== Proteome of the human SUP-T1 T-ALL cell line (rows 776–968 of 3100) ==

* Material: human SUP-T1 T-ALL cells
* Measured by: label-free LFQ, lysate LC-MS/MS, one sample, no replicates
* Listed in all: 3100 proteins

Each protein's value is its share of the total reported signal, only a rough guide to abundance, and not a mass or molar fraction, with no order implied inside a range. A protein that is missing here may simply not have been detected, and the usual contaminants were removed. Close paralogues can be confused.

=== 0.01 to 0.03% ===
{"gene": "ABCD3", "accession": "P28288", "protein_name": "ATP-binding cassette sub-family D member 3"}
{"gene": "ACADM", "accession": "P11310", "protein_name": "Medium-chain specific acyl-CoA dehydrogenase, mitochondrial"}
{"gene": "ACAT1", "accession": "P24752", "protein_name": "Acetyl-CoA acetyltransferase, mitochondrial"}
{"gene": "ACP1", "accession": "P24666", "protein_name": "Low molecular weight phosphotyrosine protein phosphatase"}
{"gene": "ACTL6A/ACTL6B", "accession": "O96019", "protein_name": "Actin-like protein 6A"}
{"gene": "ADAM10", "accession": "O14672", "protein_name": "Disintegrin and metalloproteinase domain-containing protein 10"}
{"gene": "AKR7A2/AKR7L/AKR7A3", "accession": "O43488", "protein_name": "Aflatoxin B1 aldehyde reductase member 2"}
{"gene": "AP1B1", "accession": "Q10567", "protein_name": "AP-1 complex subunit beta-1"}
{"gene": "AP2A1", "accession": "O95782", "protein_name": "AP-2 complex subunit alpha-1"}
{"gene": "ARID1A", "accession": "O14497", "protein_name": "AT-rich interactive domain-containing protein 1A"}
{"gene": "ARPC3", "accession": "O15145", "protein_name": "Actin-related protein 2/3 complex subunit 3"}
{"gene": "ASNS", "accession": "P08243", "protein_name": "Asparagine synthetase [glutamine-hydrolyzing]"}
{"gene": "ATP2A2/ATP2A1", "accession": "P16615", "protein_name": "Sarcoplasmic/endoplasmic reticulum calcium ATPase 2"}
{"gene": "ATP5PF", "accession": "P18859", "protein_name": "ATP synthase peripheral stalk subunit F6, mitochondrial"}
{"gene": "ATP6V1A", "accession": "P38606", "protein_name": "V-type proton ATPase catalytic subunit A"}
{"gene": "ATXN2L", "accession": "Q8WWM7", "protein_name": "Ataxin-2-like protein"}
{"gene": "BAG6", "accession": "P46379", "protein_name": "Large proline-rich protein BAG6"}
{"gene": "BCAP31", "accession": "P51572", "protein_name": "B-cell receptor-associated protein 31"}
{"gene": "BCLAF1", "accession": "Q9NYF8", "protein_name": "Bcl-2-associated transcription factor 1"}
{"gene": "BPNT1", "accession": "O95861", "protein_name": "3'(2'),5'-bisphosphate nucleotidase 1"}
{"gene": "BSG", "accession": "P35613", "protein_name": "Basigin"}
{"gene": "CALU", "accession": "O43852", "protein_name": "Calumenin"}
{"gene": "CAPN1", "accession": "P07384", "protein_name": "Calpain-1 catalytic subunit"}
{"gene": "CD3E", "accession": "P07766", "protein_name": "T-cell surface glycoprotein CD3 epsilon chain"}
{"gene": "CDV3", "accession": "Q9UKY7", "protein_name": "Protein CDV3 homolog"}
{"gene": "CHCHD2", "accession": "Q9Y6H1", "protein_name": "Coiled-coil-helix-coiled-coil-helix domain-containing protein 2"}
{"gene": "CLTA", "accession": "P09496", "protein_name": "Clathrin light chain A"}
{"gene": "CNOT1", "accession": "A5YKK6", "protein_name": "CCR4-NOT transcription complex subunit 1"}
{"gene": "COPE", "accession": "O14579", "protein_name": "Coatomer subunit epsilon"}
{"gene": "COPG1", "accession": "Q9Y678", "protein_name": "Coatomer subunit gamma-1"}
{"gene": "COPS3", "accession": "Q9UNS2", "protein_name": "COP9 signalosome complex subunit 3"}
{"gene": "COX6B1", "accession": "P14854", "protein_name": "Cytochrome c oxidase subunit 6B1"}
{"gene": "CRKL", "accession": "P46109", "protein_name": "Crk-like protein"}
{"gene": "CSNK2A2", "accession": "P19784", "protein_name": "Casein kinase II subunit alpha'"}
{"gene": "CTBP1", "accession": "Q13363", "protein_name": "C-terminal-binding protein 1"}
{"gene": "CTNNBL1", "accession": "Q8WYA6", "protein_name": "Beta-catenin-like protein 1"}
{"gene": "CYB5R3", "accession": "P00387", "protein_name": "NADH-cytochrome b5 reductase 3"}
{"gene": "CYFIP2", "accession": "Q96F07", "protein_name": "Cytoplasmic FMR1-interacting protein 2"}
{"gene": "DCTN1", "accession": "Q14203", "protein_name": "Dynactin subunit 1"}
{"gene": "DCTPP1", "accession": "Q9H773", "protein_name": "dCTP pyrophosphatase 1"}
{"gene": "DDOST", "accession": "P39656", "protein_name": "Dolichyl-diphosphooligosaccharide--protein glycosyltransferase 48 kDa subunit"}
{"gene": "DDT/DDTL", "accession": "P30046", "protein_name": "D-dopachrome decarboxylase"}
{"gene": "DDX23", "accession": "Q9BUQ8", "protein_name": "Probable ATP-dependent RNA helicase DDX23"}
{"gene": "DLD", "accession": "P09622", "protein_name": "Dihydrolipoyl dehydrogenase, mitochondrial"}
{"gene": "DLST", "accession": "P36957", "protein_name": "Dihydrolipoyllysine-residue succinyltransferase component of 2-oxoglutarate dehydrogenase complex, mitochondrial"}
{"gene": "DNAJC8", "accession": "O75937", "protein_name": "DnaJ homolog subfamily C member 8"}
{"gene": "DNAJC9", "accession": "Q8WXX5", "protein_name": "DnaJ homolog subfamily C member 9"}
{"gene": "DNM1L", "accession": "O00429", "protein_name": "Dynamin-1-like protein"}
{"gene": "DRG1", "accession": "Q9Y295", "protein_name": "Developmentally-regulated GTP-binding protein 1"}
{"gene": "DTYMK", "accession": "P23919", "protein_name": "Thymidylate kinase"}
{"gene": "DYNLL1", "accession": "P63167", "protein_name": "Dynein light chain 1, cytoplasmic"}
{"gene": "EIF3H", "accession": "O15372", "protein_name": "Eukaryotic translation initiation factor 3 subunit H"}
{"gene": "EIF4B", "accession": "P23588", "protein_name": "Eukaryotic translation initiation factor 4B"}
{"gene": "EIF4E", "accession": "P06730", "protein_name": "Eukaryotic translation initiation factor 4E"}
{"gene": "ELMO1", "accession": "Q92556", "protein_name": "Engulfment and cell motility protein 1"}
{"gene": "ELOB", "accession": "Q15370", "protein_name": "Elongin-B"}
{"gene": "ERO1A/ERO1B", "accession": "Q96HE7", "protein_name": "ERO1-like protein alpha"}
{"gene": "ERP29", "accession": "P30040", "protein_name": "Endoplasmic reticulum resident protein 29"}
{"gene": "ETFB", "accession": "P38117", "protein_name": "Electron transfer flavoprotein subunit beta"}
{"gene": "FAM98B", "accession": "Q52LJ0", "protein_name": "Protein FAM98B"}
{"gene": "FARSA", "accession": "Q9Y285", "protein_name": "Phenylalanine--tRNA ligase alpha subunit"}
{"gene": "FAU", "accession": "P62861", "protein_name": "Ubiquitin-like FUBI-ribosomal protein eS30 fusion protein"}
{"gene": "G3BP2", "accession": "Q9UN86", "protein_name": "Ras GTPase-activating protein-binding protein 2"}
{"gene": "GAR1", "accession": "Q9NY12", "protein_name": "H/ACA ribonucleoprotein complex subunit 1"}
{"gene": "GATAD2B", "accession": "Q8WXI9", "protein_name": "Transcriptional repressor p66-beta"}
{"gene": "GLRX3", "accession": "O76003", "protein_name": "Glutaredoxin-3"}
{"gene": "GMFG", "accession": "O60234", "protein_name": "Glia maturation factor gamma"}
{"gene": "GPS1", "accession": "Q13098", "protein_name": "COP9 signalosome complex subunit 1"}
{"gene": "GRPEL1", "accession": "Q9HAV7", "protein_name": "GrpE protein homolog 1, mitochondrial"}
{"gene": "HDLBP", "accession": "Q00341", "protein_name": "Vigilin"}
{"gene": "HMGB3", "accession": "O15347", "protein_name": "High mobility group protein B3"}
{"gene": "HMGN5", "accession": "P82970", "protein_name": "High mobility group nucleosome-binding domain-containing protein 5"}
{"gene": "HSPBP1", "accession": "Q9NZL4", "protein_name": "Hsp70-binding protein 1"}
{"gene": "IDH3B", "accession": "O43837", "protein_name": "Isocitrate dehydrogenase [NAD] subunit beta, mitochondrial"}
{"gene": "IGF2BP3", "accession": "O00425", "protein_name": "Insulin-like growth factor 2 mRNA-binding protein 3"}
{"gene": "KDM1A", "accession": "O60341", "protein_name": "Lysine-specific histone demethylase 1A"}
{"gene": "KIF11", "accession": "P52732", "protein_name": "Kinesin-like protein KIF11"}
{"gene": "KTN1/MARF1", "accession": "Q86UP2", "protein_name": "Kinectin"}
{"gene": "LEF1/TCF7L2", "accession": "Q9UJU2", "protein_name": "Lymphoid enhancer-binding factor 1"}
{"gene": "LMAN2", "accession": "Q12907", "protein_name": "Vesicular integral-membrane protein VIP36"}
{"gene": "LRRFIP1", "accession": "Q32MZ4", "protein_name": "Leucine-rich repeat flightless-interacting protein 1"}
{"gene": "LSM8", "accession": "O95777", "protein_name": "U6 snRNA-associated Sm-like protein LSm8"}
{"gene": "MANF", "accession": "P55145", "protein_name": "Mesencephalic astrocyte-derived neurotrophic factor"}
{"gene": "MAP2K2", "accession": "P36507", "protein_name": "Dual specificity mitogen-activated protein kinase kinase 2"}
{"gene": "MAT2B", "accession": "Q9NZL9", "protein_name": "Methionine adenosyltransferase 2 subunit beta"}
{"gene": "ME2", "accession": "P23368", "protein_name": "NAD-dependent malic enzyme, mitochondrial"}
{"gene": "MRTO4", "accession": "Q9UKD2", "protein_name": "mRNA turnover protein 4 homolog"}
{"gene": "MTDH", "accession": "Q86UE4", "protein_name": "Protein LYRIC"}
{"gene": "MTREX", "accession": "P42285", "protein_name": "Exosome RNA helicase MTR4"}
{"gene": "MZB1", "accession": "Q8WU39", "protein_name": "Marginal zone B- and B1-cell-specific protein"}
{"gene": "NAA15", "accession": "Q9BXJ9", "protein_name": "N-alpha-acetyltransferase 15, NatA auxiliary subunit"}
{"gene": "NAT10", "accession": "Q9H0A0", "protein_name": "RNA cytidine acetyltransferase"}
{"gene": "NCBP1", "accession": "Q09161", "protein_name": "Nuclear cap-binding protein subunit 1"}
{"gene": "NDUFAB1", "accession": "O14561", "protein_name": "Acyl carrier protein, mitochondrial"}
{"gene": "NEDD4", "accession": "P46934", "protein_name": "E3 ubiquitin-protein ligase NEDD4"}
{"gene": "NSF", "accession": "P46459", "protein_name": "Vesicle-fusing ATPase"}
{"gene": "NSFL1C", "accession": "Q9UNZ2", "protein_name": "NSFL1 cofactor p47"}
{"gene": "NUCB2", "accession": "P80303", "protein_name": "Nucleobindin-2"}
{"gene": "NUP155", "accession": "O75694", "protein_name": "Nuclear pore complex protein Nup155"}
{"gene": "NUP205", "accession": "Q92621", "protein_name": "Nuclear pore complex protein Nup205"}
{"gene": "NUP50", "accession": "Q9UKX7", "protein_name": "Nuclear pore complex protein Nup50"}
{"gene": "OSBP/OSBP2", "accession": "P22059", "protein_name": "Oxysterol-binding protein 1"}
{"gene": "PABPC4/PABPC4L", "accession": "Q13310", "protein_name": "Polyadenylate-binding protein 4"}
{"gene": "PAPSS1", "accession": "O43252", "protein_name": "Bifunctional 3'-phosphoadenosine 5'-phosphosulfate synthase 1"}
{"gene": "PDAP1", "accession": "Q13442", "protein_name": "28 kDa heat- and acid-stable phosphoprotein"}
{"gene": "PES1", "accession": "O00541", "protein_name": "Pescadillo homolog"}
{"gene": "PFDN1", "accession": "O60925", "protein_name": "Prefoldin subunit 1"}
{"gene": "PFDN2", "accession": "Q9UHV9", "protein_name": "Prefoldin subunit 2"}
{"gene": "PGAM5", "accession": "Q96HS1", "protein_name": "Serine/threonine-protein phosphatase PGAM5, mitochondrial"}
{"gene": "PGLS", "accession": "O95336", "protein_name": "6-phosphogluconolactonase"}
{"gene": "PGM1", "accession": "P36871", "protein_name": "Phosphoglucomutase-1"}
{"gene": "PHF6", "accession": "Q8IWS0", "protein_name": "PHD finger protein 6"}
{"gene": "PIN1/PIN1P1", "accession": "Q13526", "protein_name": "Peptidyl-prolyl cis-trans isomerase NIMA-interacting 1"}
{"gene": "PLRG1", "accession": "O43660", "protein_name": "Pleiotropic regulator 1"}
{"gene": "POLD1", "accession": "P28340", "protein_name": "DNA polymerase delta catalytic subunit"}
{"gene": "POLR2A", "accession": "P24928", "protein_name": "DNA-directed RNA polymerase II subunit RPB1"}
{"gene": "PPA2", "accession": "Q9H2U2", "protein_name": "Inorganic pyrophosphatase 2, mitochondrial"}
{"gene": "PPAT", "accession": "Q06203", "protein_name": "Amidophosphoribosyltransferase"}
{"gene": "PPIH", "accession": "O43447", "protein_name": "Peptidyl-prolyl cis-trans isomerase H"}
{"gene": "PPP1CB", "accession": "P62140", "protein_name": "Serine/threonine-protein phosphatase PP1-beta catalytic subunit"}
{"gene": "PPP1R12A/PPP1R12B", "accession": "O14974", "protein_name": "Protein phosphatase 1 regulatory subunit 12A"}
{"gene": "PPP6C", "accession": "O00743", "protein_name": "Serine/threonine-protein phosphatase 6 catalytic subunit"}
{"gene": "PRDX4", "accession": "Q13162", "protein_name": "Peroxiredoxin-4"}
{"gene": "PRDX5", "accession": "P30044", "protein_name": "Peroxiredoxin-5, mitochondrial"}
{"gene": "PREP", "accession": "P48147", "protein_name": "Prolyl endopeptidase"}
{"gene": "PRPF4", "accession": "O43172", "protein_name": "U4/U6 small nuclear ribonucleoprotein Prp4"}
{"gene": "PRPF40A/PRPF40B", "accession": "O75400", "protein_name": "Pre-mRNA-processing factor 40 homolog A"}
{"gene": "PSIP1", "accession": "O75475", "protein_name": "PC4 and SFRS1-interacting protein"}
{"gene": "PSMA2", "accession": "P25787", "protein_name": "Proteasome subunit alpha type-2"}
{"gene": "PSMC3", "accession": "P17980", "protein_name": "26S proteasome regulatory subunit 6A"}
{"gene": "PSMD14", "accession": "O00487", "protein_name": "26S proteasome non-ATPase regulatory subunit 14"}
{"gene": "PSMD7", "accession": "P51665", "protein_name": "26S proteasome non-ATPase regulatory subunit 7"}
{"gene": "PSMD8", "accession": "P48556", "protein_name": "26S proteasome non-ATPase regulatory subunit 8"}
{"gene": "RAC2", "accession": "P15153", "protein_name": "Ras-related C3 botulinum toxin substrate 2"}
{"gene": "RAE1", "accession": "P78406", "protein_name": "mRNA export factor RAE1"}
{"gene": "RB1", "accession": "P06400", "protein_name": "Retinoblastoma-associated protein"}
{"gene": "RBM12", "accession": "Q9NTZ6", "protein_name": "RNA-binding protein 12"}
{"gene": "RBM25", "accession": "P49756", "protein_name": "RNA-binding protein 25"}
{"gene": "RFC2", "accession": "P35250", "protein_name": "Replication factor C subunit 2"}
{"gene": "RFC3", "accession": "P40938", "protein_name": "Replication factor C subunit 3"}
{"gene": "RFC4", "accession": "P35249", "protein_name": "Replication factor C subunit 4"}
{"gene": "RHOG", "accession": "P84095", "protein_name": "Rho-related GTP-binding protein RhoG"}
{"gene": "RNASEH2A", "accession": "O75792", "protein_name": "Ribonuclease H2 subunit A"}
{"gene": "RNASEH2B", "accession": "Q5TBB1", "protein_name": "Ribonuclease H2 subunit B"}
{"gene": "RPA3", "accession": "P35244", "protein_name": "Replication protein A 14 kDa subunit"}
{"gene": "RPL15", "accession": "P61313", "protein_name": "Large ribosomal subunit protein eL15"}
{"gene": "RPS29", "accession": "P62273", "protein_name": "Small ribosomal subunit protein uS14"}
{"gene": "SALL2", "accession": "Q9Y467", "protein_name": "Sal-like protein 2"}
{"gene": "SART1", "accession": "O43290", "protein_name": "U4/U6.U5 tri-snRNP-associated protein 1"}
{"gene": "SART3", "accession": "Q15020", "protein_name": "Spliceosome associated factor 3, U4/U6 recycling protein"}
{"gene": "SEC22B", "accession": "O75396", "protein_name": "Vesicle-trafficking protein SEC22b"}
{"gene": "SEC31A", "accession": "O94979", "protein_name": "Protein transport protein Sec31A"}
{"gene": "SEPTIN9", "accession": "Q9UHD8", "protein_name": "Septin-9"}
{"gene": "SF3B4", "accession": "Q15427", "protein_name": "Splicing factor 3B subunit 4"}
{"gene": "SF3B6", "accession": "Q9Y3B4", "protein_name": "Splicing factor 3B subunit 6"}
{"gene": "SH3BGRL", "accession": "O75368", "protein_name": "Adapter SH3BGRL"}
{"gene": "SH3BGRL3", "accession": "Q9H299", "protein_name": "SH3 domain-binding glutamic acid-rich-like protein 3"}
{"gene": "SLIRP", "accession": "Q9GZT3", "protein_name": "SRA stem-loop-interacting RNA-binding protein, mitochondrial"}
{"gene": "SNRNP40", "accession": "Q96DI7", "protein_name": "U5 small nuclear ribonucleoprotein 40 kDa protein"}
{"gene": "SNRPC", "accession": "P09234", "protein_name": "U1 small nuclear ribonucleoprotein C"}
{"gene": "SON", "accession": "P18583", "protein_name": "Protein SON"}
{"gene": "SRM", "accession": "P19623", "protein_name": "Spermidine synthase"}
{"gene": "SRP68", "accession": "Q9UHB9", "protein_name": "Signal recognition particle subunit SRP68"}
{"gene": "SRSF11", "accession": "Q05519", "protein_name": "Serine/arginine-rich splicing factor 11"}
{"gene": "SRSF5", "accession": "Q13243", "protein_name": "Serine/arginine-rich splicing factor 5"}
{"gene": "SSBP1", "accession": "Q04837", "protein_name": "Single-stranded DNA-binding protein, mitochondrial"}
{"gene": "SUMO1", "accession": "P63165", "protein_name": "Small ubiquitin-related modifier 1"}
{"gene": "SUPT5H", "accession": "O00267", "protein_name": "Transcription elongation factor SPT5"}
{"gene": "TBL3", "accession": "Q12788", "protein_name": "Transducin beta-like protein 3"}
{"gene": "TIAL1", "accession": "Q01085", "protein_name": "Nucleolysin TIAR"}
{"gene": "TMED10", "accession": "P49755", "protein_name": "Transmembrane emp24 domain-containing protein 10"}
{"gene": "TMOD3/TMOD1", "accession": "Q9NYL9", "protein_name": "Tropomodulin-3"}
{"gene": "TMSB10", "accession": "P63313", "protein_name": "Thymosin beta-10"}
{"gene": "TOMM22", "accession": "Q9NS69", "protein_name": "Mitochondrial import receptor subunit TOM22 homolog"}
{"gene": "TOMM70", "accession": "O94826", "protein_name": "Mitochondrial import receptor subunit TOM70"}
{"gene": "TPD52", "accession": "P55327", "protein_name": "Tumor protein D52"}
{"gene": "TRBC2/TRBC1", "accession": "A0A5B9", "protein_name": "T cell receptor beta constant 2"}
{"gene": "TTC1", "accession": "Q99614", "protein_name": "Tetratricopeptide repeat protein 1"}
{"gene": "TXNDC17", "accession": "Q9BRA2", "protein_name": "Thioredoxin domain-containing protein 17"}
{"gene": "TXNDC5", "accession": "Q8NBS9", "protein_name": "Thioredoxin domain-containing protein 5"}
{"gene": "UBA6", "accession": "A0AVT1", "protein_name": "Ubiquitin-like modifier-activating enzyme 6"}
{"gene": "UBE2K", "accession": "P61086", "protein_name": "Ubiquitin-conjugating enzyme E2 K"}
{"gene": "UBE2L3", "accession": "P68036", "protein_name": "Ubiquitin-conjugating enzyme E2 L3"}
{"gene": "UBR4", "accession": "Q5T4S7", "protein_name": "E3 ubiquitin-protein ligase UBR4"}
{"gene": "UBR7", "accession": "Q8N806", "protein_name": "Putative E3 ubiquitin-protein ligase UBR7"}
{"gene": "UBTF", "accession": "P17480", "protein_name": "Nucleolar transcription factor 1"}
{"gene": "USO1/DENND4C", "accession": "O60763", "protein_name": "General vesicular transport factor p115"}
{"gene": "VAPA", "accession": "Q9P0L0", "protein_name": "Vesicle-associated membrane protein-associated protein A"}
{"gene": "VPS4B", "accession": "O75351", "protein_name": "Vacuolar protein sorting-associated protein 4B"}
{"gene": "WDHD1", "accession": "O75717", "protein_name": "WD repeat and HMG-box DNA-binding protein 1"}
{"gene": "XPO5", "accession": "Q9HAV4", "protein_name": "Exportin-5"}
{"gene": "YTHDF2", "accession": "Q9Y5A9", "protein_name": "YTH domain-containing family protein 2"}
{"gene": "ZNF207", "accession": "O43670", "protein_name": "BUB3-interacting and GLEBS motif-containing protein ZNF207"}